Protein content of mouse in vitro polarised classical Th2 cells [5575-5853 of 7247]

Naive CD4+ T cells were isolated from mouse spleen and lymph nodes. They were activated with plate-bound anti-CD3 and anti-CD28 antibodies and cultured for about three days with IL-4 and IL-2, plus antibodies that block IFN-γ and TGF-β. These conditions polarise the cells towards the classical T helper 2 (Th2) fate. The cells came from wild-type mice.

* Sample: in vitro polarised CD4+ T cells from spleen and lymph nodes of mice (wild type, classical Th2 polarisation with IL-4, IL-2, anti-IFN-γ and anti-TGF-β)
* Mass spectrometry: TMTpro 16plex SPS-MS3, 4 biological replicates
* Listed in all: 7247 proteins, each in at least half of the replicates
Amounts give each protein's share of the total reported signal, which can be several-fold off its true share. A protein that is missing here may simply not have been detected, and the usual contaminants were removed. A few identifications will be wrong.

* Nsun6, tRNA (cytosine(72)-C(5))-methyltransferase NSUN6 | 12 ppm
* Fkbpl, FK506-binding protein-like | 12 ppm
* Abcb10, ATP-binding cassette sub-family B member 10, mitochondrial | 12 ppm
* Vps26c, Vacuolar protein sorting-associated protein 26C | 12 ppm
* Fancb, Fanconi anemia group B protein homolog | 12 ppm
* Apex2, DNA-(apurinic or apyrimidinic site) endonuclease 2 | 12 ppm
* Rbms2, RNA-binding motif, single-stranded-interacting protein 2 | 12 ppm
* Tom1l2, TOM1-like protein 2 | 12 ppm
* Mmgt2, Membrane magnesium transporter 2 | 12 ppm
* Cdca3, Cell division cycle-associated protein 3 | 12 ppm
* Macrod1, ADP-ribose glycohydrolase MACROD1 | 12 ppm
* Trbv19, T-cell receptor beta chain V region LB2 | 12 ppm
* Zbtb14, Zinc finger and BTB domain-containing protein 14 | 12 ppm
* Wipi2, WD repeat domain phosphoinositide-interacting protein 2 | 12 ppm
* Jade1, Protein Jade-1 | 12 ppm
* Trpc4ap, Short transient receptor potential channel 4-associated protein | 12 ppm
* Epn2, Epsin-2 | 12 ppm
* Rbfa, Putative ribosome-binding factor A, mitochondrial | 12 ppm
* Gns, N-acetylglucosamine-6-sulfatase | 12 ppm
* Mettl23, Histone-arginine methyltransferase METTL23 | 12 ppm
* Btbd1, BTB/POZ domain-containing protein 1 | 12 ppm
* Q3TEI4, Uncharacterized protein C15orf39 homolog | 12 ppm
* Pign, GPI ethanolamine phosphate transferase 1 | 12 ppm
* Acp2, Lysosomal acid phosphatase | 12 ppm
* Clcn5, H(+)/Cl(-) exchange transporter 5 | 12 ppm
* Mrpl48, Large ribosomal subunit protein mL48 | 12 ppm
* Zcchc2, Zinc finger CCHC domain-containing protein 2 | 12 ppm
* Fam210a, Protein FAM210A | 12 ppm
* Asxl2, Putative Polycomb group protein ASXL2 | 12 ppm
* Tmed4, Transmembrane emp24 domain-containing protein 4 | 12 ppm
* Pik3ca, Phosphatidylinositol 4,5-bisphosphate 3-kinase catalytic subunit alpha isoform | 12 ppm
* Klhdc3, Kelch domain-containing protein 3 | 12 ppm
* Tmem9b, Transmembrane protein 9B | 12 ppm
* Itga3, Integrin alpha-3 | 12 ppm
* Siva1, Apoptosis regulatory protein Siva | 12 ppm
* Gna11, Guanine nucleotide-binding protein subunit alpha-11 | 12 ppm
* Sos1, Son of sevenless homolog 1 | 12 ppm
* Chmp1a, Charged multivesicular body protein 1a | 12 ppm
* Znf22, Zinc finger protein 22 | 12 ppm
* Tmem63a, Mechanosensitive cation channel TMEM63A | 12 ppm
* Tmem160, Transmembrane protein 160 | 12 ppm
* Ptgfrn, Prostaglandin F2 receptor negative regulator | 12 ppm
* Cep295, Centrosomal protein of 295 kDa | 12 ppm
* Pusl1, tRNA pseudouridine synthase-like 1 | 12 ppm
* Map3k8, Mitogen-activated protein kinase kinase kinase 8 | 12 ppm
* Nras, GTPase NRas | 12 ppm
* Ift27, Intraflagellar transport protein 27 homolog | 12 ppm
* Zbtb17, Zinc finger and BTB domain-containing protein 17 | 12 ppm
* Zfp644, Zinc finger protein 644 | 12 ppm
* Tbc1d8b, TBC1 domain family member 8B | 12 ppm
* Prf1, Perforin-1 | 12 ppm
* Parl, Presenilin-associated rhomboid-like protein, mitochondrial | 12 ppm
* Rcbtb1, RCC1 and BTB domain-containing protein 1 | 12 ppm
* Abtb2, Ankyrin repeat and BTB/POZ domain-containing protein 2 | 11 ppm
* Myo9a, Unconventional myosin-IXa | 11 ppm
* Ubash3b, Ubiquitin-associated and SH3 domain-containing protein B | 11 ppm
* Mlf2, Myeloid leukemia factor 2 | 11 ppm
* Ankib1, Ankyrin repeat and IBR domain-containing protein 1 | 11 ppm
* Eif4e3, Eukaryotic translation initiation factor 4E type 3 | 11 ppm
* Slc28a2, Sodium/nucleoside cotransporter 2 | 11 ppm
* Fer, Tyrosine-protein kinase Fer | 11 ppm
* E2f8, Transcription factor E2F8 | 11 ppm
* Mettl26, Methyltransferase-like 26 | 11 ppm
* Atp11c, Phospholipid-transporting ATPase 11C | 11 ppm
* Wdr45, WD repeat domain phosphoinositide-interacting protein 4 | 11 ppm
* Gmnn, Geminin | 11 ppm
* Ovca2, Esterase OVCA2 | 11 ppm
* Nme4, Nucleoside diphosphate kinase, mitochondrial | 11 ppm
* Kcnn4, Intermediate conductance calcium-activated potassium channel protein 4 | 11 ppm
* Dennd5a, DENN domain-containing protein 5A | 11 ppm
* Rdh12, Retinol dehydrogenase 12 | 11 ppm
* Cd81, CD81 antigen | 11 ppm
* Uqcr10, Cytochrome b-c1 complex subunit 9 | 11 ppm
* Cep76, Centrosomal protein of 76 kDa | 11 ppm
* Nudt4, Diphosphoinositol polyphosphate phosphohydrolase 2 | 11 ppm
* Cenpt, Centromere protein T | 11 ppm
* Eif4ebp2, Eukaryotic translation initiation factor 4E-binding protein 2 | 11 ppm
* Ppp1r12b, Protein phosphatase 1 regulatory subunit 12B | 11 ppm
* Acd, Adrenocortical dysplasia protein | 11 ppm
* Tecpr2, Tectonin beta-propeller repeat containing 2 | 11 ppm
* Panx1, Pannexin-1 | 11 ppm
* Ammecr1l, AMMECR1-like protein | 11 ppm
* Wdr62, WD repeat-containing protein 62 | 11 ppm
* Atp6ap1, V-type proton ATPase subunit S1 | 11 ppm
* Ube2s, Ubiquitin-conjugating enzyme E2 S | 11 ppm
* Selenok, Selenoprotein K | 11 ppm
* Lsm6, U6 snRNA-associated Sm-like protein LSm6 | 11 ppm
* Decr2, Peroxisomal 2,4-dienoyl-CoA reductase [(3E)-enoyl-CoA-producing] | 11 ppm
* Crip2, Cysteine-rich protein 2 | 11 ppm
* Pbx2, Pre-B-cell leukemia transcription factor 2 | 11 ppm
* Mrtfb, Myocardin-related transcription factor B | 11 ppm
* Dclre1c, Protein artemis | 11 ppm
* Tinf2, TERF1-interacting nuclear factor 2 | 11 ppm
* Bora, Protein aurora borealis | 11 ppm
* Cers4, Ceramide synthase 4 | 11 ppm
* Penk, Proenkephalin-A | 11 ppm
* Polg, DNA polymerase subunit gamma-1 | 11 ppm
* Cdc42bpa, Serine/threonine-protein kinase MRCK alpha | 11 ppm
* Rtn4ip1, NAD(P)H oxidoreductase RTN4IP1, mitochondrial | 11 ppm
* Fbxo7, F-box only protein 7 | 11 ppm
* Ssbp3, Single-stranded DNA-binding protein 3 | 11 ppm
* Fut11, GDP-fucose protein O-fucosyltransferase 4 | 11 ppm
* Lrrc8d, Volume-regulated anion channel subunit LRRC8D | 11 ppm
* Mrpl17, Large ribosomal subunit protein bL17m | 11 ppm
* Ubl4a, Ubiquitin-like protein 4A | 11 ppm
* Piezo1, Piezo-type mechanosensitive ion channel component 1 | 11 ppm
* Klk8, Kallikrein-8 | 11 ppm
* Tmem168, Transmembrane protein 168 | 11 ppm
* Ydjc, Carbohydrate deacetylase | 11 ppm
* Yif1a, Protein YIF1A | 11 ppm
* Vav2, Guanine nucleotide exchange factor VAV2 | 11 ppm
* Dtl, Denticleless protein homolog | 11 ppm
* Gypc, Glycophorin-C | 11 ppm
* Itprip, Inositol 1,4,5-trisphosphate receptor-interacting protein | 11 ppm
* Thap4, Peroxynitrite isomerase THAP4 | 11 ppm
* Kctd18, Potassium channel tetramerisation domain containing 18 | 11 ppm
* Trmt61a, tRNA (adenine(58)-N(1))-methyltransferase catalytic subunit TRMT61A | 11 ppm
* Katna1, Katanin p60 ATPase-containing subunit A1 | 11 ppm
* Angel2, Protein angel homolog 2 | 11 ppm
* Ssh1, Protein phosphatase Slingshot homolog 1 | 11 ppm
* Chchd2, Coiled-coil-helix-coiled-coil-helix domain-containing protein 2 | 11 ppm
* U2af1l4, Splicing factor U2AF 26 kDa subunit | 11 ppm
* Plek, Pleckstrin | 11 ppm
* Ccnt2, Cyclin-T2 | 11 ppm
* Derl1, Derlin-1 | 11 ppm
* Nfkbid, NF-kappa-B inhibitor delta | 11 ppm
* Med27, Mediator of RNA polymerase II transcription subunit 27 | 11 ppm
* Jmjd7, Bifunctional peptidase and (3S)-lysyl hydroxylase Jmjd7 | 11 ppm
* Plekhg2, Pleckstrin homology domain-containing family G member 2 | 11 ppm
* Gpld1, Phosphatidylinositol-glycan-specific phospholipase D | 11 ppm
* Flcn, Folliculin | 11 ppm
* Rfx7, DNA-binding protein RFX7 | 11 ppm
* Gpsm3, G-protein-signaling modulator 3 | 11 ppm
* Ganc, Neutral alpha-glucosidase C | 11 ppm
* Mtmr2, Phosphatidylinositol-3,5-bisphosphate 3-phosphatase MTMR2 | 11 ppm
* Mtcl2, Microtubule cross-linking factor 2 | 11 ppm
* Dag1, Dystroglycan 1 | 11 ppm
* Trim16, Tripartite motif-containing protein 16 | 11 ppm
* Pygo2, Pygopus 2 | 11 ppm
* Cox6a1, Cytochrome c oxidase subunit 6A1, mitochondrial | 11 ppm
* Suco, SUN domain-containing ossification factor | 11 ppm
* Znf507, Zinc finger protein 507 | 11 ppm
* Ikzf4, Zinc finger protein Eos | 11 ppm
* Gpat3, Glycerol-3-phosphate acyltransferase 3 | 11 ppm
* Pdss1, All trans-polyprenyl-diphosphate synthase PDSS1 | 11 ppm
* Gpaa1, GPI-anchor transamidase component GPAA1 | 11 ppm
* Traip, E3 ubiquitin-protein ligase TRAIP | 11 ppm
* Rpp40, Ribonuclease P protein subunit p40 | 11 ppm
* Sh3glb2, Endophilin-B2 | 11 ppm
* Slc19a1, Reduced folate transporter | 11 ppm
* Pcmtd2, Protein-L-isoaspartate O-methyltransferase domain-containing protein 2 | 11 ppm
* Znf263, Zinc finger protein 263 | 11 ppm
* Fcho2, F-BAR domain only protein 2 | 11 ppm
* Spata13, Spermatogenesis-associated protein 13 | 11 ppm
* Mettl22, Methyltransferase-like protein 22 | 11 ppm
* Mier3, Mesoderm induction early response protein 3 | 11 ppm
* Hars2, Histidine--tRNA ligase, mitochondrial | 11 ppm
* Znf574, Zinc finger protein 574 | 10 ppm
* Hs1bp3, HCLS1-binding protein 3 | 10 ppm
* Heca, Hdc homolog, cell cycle regulator | 10 ppm
* Cenpq, Centromere protein Q | 10 ppm
* Fan1, Fanconi-associated nuclease 1 | 10 ppm
* Coa5, Cytochrome c oxidase assembly factor 5 | 10 ppm
* Dpy30, Protein dpy-30 homolog | 10 ppm
* Poc5, Centrosomal protein POC5 | 10 ppm
* Q9CRW3, UPF0538 protein C2orf76 homolog | 10 ppm
* Timm8b, Mitochondrial import inner membrane translocase subunit Tim8 B | 10 ppm
* Nin, Ninein | 10 ppm
* Jmy, Junction-mediating and -regulatory protein | 10 ppm
* Serpinb6d, OTTMUSG00000000712 protein | 10 ppm
* Paip1, Polyadenylate-binding protein-interacting protein 1 | 10 ppm
* Ttc9c, Tetratricopeptide repeat protein 9C | 10 ppm
* Rusc1, AP-4 complex accessory subunit RUSC1 | 10 ppm
* Bcl7c, B-cell CLL/lymphoma 7 protein family member C | 10 ppm
* Gtf3a, Transcription factor IIIA | 10 ppm
* Rusf1, RUS family member 1 | 10 ppm
* Secisbp2l, Selenocysteine insertion sequence-binding protein 2-like | 10 ppm
* Trbc1, T-cell receptor beta-1 chain C region | 10 ppm
* Edem2, ER degradation-enhancing alpha-mannosidase-like protein 2 | 10 ppm
* Ppp2r3a, 3222402P14Rik protein | 10 ppm
* Pde3b, cGMP-inhibited 3',5'-cyclic phosphodiesterase 3B | 10 ppm
* Arhgap5, Rho GTPase-activating protein 5 | 10 ppm
* Epsti1, Epithelial-stromal interaction protein 1 | 10 ppm
* Mzb1, Marginal zone B- and B1-cell-specific protein | 10 ppm
* Bcar1, Breast cancer anti-estrogen resistance protein 1 | 10 ppm
* Pou2f2, POU domain, class 2, transcription factor 2 | 10 ppm
* Tmem131l, Transmembrane protein 131-like | 10 ppm
* Sdcbp2, Syntenin-2 | 10 ppm
* Wdr37, WD repeat-containing protein 37 | 10 ppm
* Furin, Furin | 10 ppm
* Fbxo33, F-box only protein 33 | 10 ppm
* Cap2, Adenylyl cyclase-associated protein 2 | 10 ppm
* Usp28, Ubiquitin carboxyl-terminal hydrolase 28 | 10 ppm
* Bcs1l, Mitochondrial chaperone BCS1 | 10 ppm
* Zbtb11, Zinc finger and BTB domain-containing protein 11 | 10 ppm
* Setdb2, Histone-lysine N-methyltransferase SETDB2 | 10 ppm
* Tceanc2, Transcription elongation factor A N-terminal and central domain-containing protein 2 | 10 ppm
* Taok2, Serine/threonine-protein kinase TAO2 | 10 ppm
* Trim8, E3 ubiquitin-protein ligase TRIM8 | 10 ppm
* Psen1, Presenilin-1 | 10 ppm
* Znf787, Zinc finger protein 787 | 10 ppm
* Snrnp48, U11/U12 small nuclear ribonucleoprotein 48 kDa protein | 10 ppm
* Sf3b4, Splicing factor 3B subunit 4 | 10 ppm
* Acbd5, Acyl-CoA-binding domain-containing protein 5 | 10 ppm
* Rnf115, E3 ubiquitin-protein ligase RNF115 | 10 ppm
* E4f1, Transcription factor E4F1 | 10 ppm
* Atp5f1e, ATP synthase F(1) complex subunit epsilon, mitochondrial | 10 ppm
* Tor3a, Torsin-3A | 10 ppm
* Syk, Tyrosine-protein kinase SYK | 10 ppm
* Pdp1, [Pyruvate dehydrogenase [acetyl-transferring]]-phosphatase 1, mitochondrial | 10 ppm
* Fam117a, Protein FAM117A | 10 ppm
* Med28, Mediator of RNA polymerase II transcription subunit 28 | 10 ppm
* Gtf2h3, General transcription factor IIH subunit 3 | 10 ppm
* Rbis, Ribosomal biogenesis factor | 10 ppm
* Znf654, Zinc finger protein 654 | 10 ppm
* Ift80, Intraflagellar transport protein 80 homolog | 10 ppm
* Arl8a, ADP-ribosylation factor-like protein 8A | 10 ppm
* Alg10b, Dol-P-Glc:Glc(2)Man(9)GlcNAc(2)-PP-Dol alpha-1,2-glucosyltransferase | 10 ppm
* Parp16, Protein mono-ADP-ribosyltransferase PARP16 | 10 ppm
* Plekha3, Pleckstrin homology domain-containing family A member 3 | 9.9 ppm
* Acta1/Actc1/Acta2/…, Actin, alpha skeletal muscle | 9.9 ppm
* Serinc1, Serine incorporator 1 | 9.9 ppm
* Tpk1, Thiamine pyrophosphokinase 1 | 9.9 ppm
* Prkacb, cAMP-dependent protein kinase catalytic subunit beta | 9.9 ppm
* Ppp1r2, Protein phosphatase inhibitor 2 | 9.9 ppm
* Trappc6b, Trafficking protein particle complex subunit 6B | 9.9 ppm
* Fbxl18, F-box and leucine-rich repeat protein 18 | 9.9 ppm
* Cflar, CASP8 and FADD-like apoptosis regulator | 9.9 ppm
* Homer1, Homer protein homolog 1 | 9.9 ppm
* Dnajc25, DnaJ homolog subfamily C member 25 | 9.8 ppm
* Setd5, Histone-lysine N-methyltransferase SETD5 | 9.8 ppm
* Capn15, Calpain-15 | 9.8 ppm
* Nr4a3, Nuclear receptor subfamily 4 group A member 3 | 9.8 ppm
* Prodh, Proline dehydrogenase 1, mitochondrial | 9.8 ppm
* Rttn, Rotatin | 9.8 ppm
* Mrs2, Magnesium transporter MRS2 homolog, mitochondrial | 9.8 ppm
* Klhl7, Kelch-like protein 7 | 9.8 ppm
* Mtfr1, Mitochondrial fission regulator 1 | 9.8 ppm
* Adnp2, Activity-dependent neuroprotector homeobox protein 2 | 9.8 ppm
* Slco4a1, Solute carrier organic anion transporter family member 4A1 | 9.8 ppm
* Cdkn2c, Cyclin-dependent kinase 4 inhibitor C | 9.8 ppm
* Q80X32, UPF0461 protein C5orf24 homolog | 9.8 ppm
* Camsap2, Calmodulin-regulated spectrin-associated protein 2 | 9.8 ppm
* Naa38, N-alpha-acetyltransferase 38, NatC auxiliary subunit | 9.8 ppm
* Fah, Fumarylacetoacetase | 9.7 ppm
* Dpy19l3, Protein C-mannosyl-transferase DPY19L3 | 9.7 ppm
* Mknk2, MAP kinase-interacting serine/threonine-protein kinase 2 | 9.7 ppm
* P2rx4, P2X purinoceptor 4 | 9.7 ppm
* Slc12a9, Solute carrier family 12 member 9 | 9.7 ppm
* Trmt11, tRNA (guanine(10)-N(2))-methyltransferase TRMT11 | 9.7 ppm
* Akt3, RAC-gamma serine/threonine-protein kinase | 9.7 ppm
* Ndrg3, Protein NDRG3 | 9.7 ppm
* Borcs7, BLOC-1-related complex subunit 7 | 9.7 ppm
* Zscan26, Zinc finger and SCAN domain-containing protein 26 | 9.6 ppm
* Mrps21, Small ribosomal subunit protein bS21m | 9.6 ppm
* Bcl2l14, Apoptosis facilitator Bcl-2-like protein 14 | 9.6 ppm
* Ska1, SKA complex subunit 1 | 9.6 ppm
* Kmt5b, Histone-lysine N-methyltransferase KMT5B | 9.6 ppm
* Mtfmt, Methionyl-tRNA formyltransferase, mitochondrial | 9.6 ppm
* Dennd1b, DENN domain-containing protein 1B | 9.6 ppm
* Fem1b, Protein fem-1 homolog B | 9.6 ppm
* Dhdh, Trans-1,2-dihydrobenzene-1,2-diol dehydrogenase | 9.6 ppm
* Tango6, Transport and Golgi organization protein 6 homolog | 9.6 ppm
* Gpr108, Protein GPR108 | 9.6 ppm
* Taf3, Transcription initiation factor TFIID subunit 3 | 9.6 ppm
* Srebf1, Sterol regulatory element-binding protein 1 | 9.6 ppm
* Zranb3, DNA annealing helicase and endonuclease ZRANB3 | 9.6 ppm
* Mif4gd, MIF4G domain-containing protein | 9.6 ppm
* Pten, Phosphatidylinositol 3,4,5-trisphosphate 3-phosphatase and dual-specificity protein phosphatase PTEN | 9.6 ppm
* Tle4, Transducin-like enhancer protein 4 | 9.5 ppm
* Habp4, Intracellular hyaluronan-binding protein 4 | 9.5 ppm
* Mapkapk2, MAP kinase-activated protein kinase 2 | 9.5 ppm
* Szt2, KICSTOR complex protein SZT2 | 9.5 ppm
* Glul, Glutamine synthetase | 9.5 ppm
* Ngrn, Neugrin | 9.5 ppm
* Ciao3, Cytosolic iron-sulfur assembly component 3 | 9.5 ppm
* Elac1, Zinc phosphodiesterase ELAC protein 1 | 9.5 ppm
* Znf496, Zinc finger protein 496 | 9.5 ppm
* Zfp236, Zinc finger protein 236 | 9.5 ppm